Title: Protein tyrosine kinase 7a (ptk7a), Danio rerio

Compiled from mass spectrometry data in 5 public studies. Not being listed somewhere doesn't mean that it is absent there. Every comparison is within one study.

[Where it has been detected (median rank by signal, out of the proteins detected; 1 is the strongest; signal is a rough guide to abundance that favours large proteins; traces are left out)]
- larval trunk — rank 2200 of 5700 (1 study)
- atrium — rank 2600 of 5300 (1 study)
- ventricle — rank 2600 of 5000 (1 study)
- larva — rank 3000 of 6000 (1 study)
- PAC2 cells — rank 3600 of 6400 (1 study)
- embryo — rank 4700 of 7700 (1 study)

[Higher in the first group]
- day 28 (late stationary phase) vs day 4 (early exponential phase) [zebrafish PAC2 embryonic cell line cultured cells]: 1.9-fold (n=3)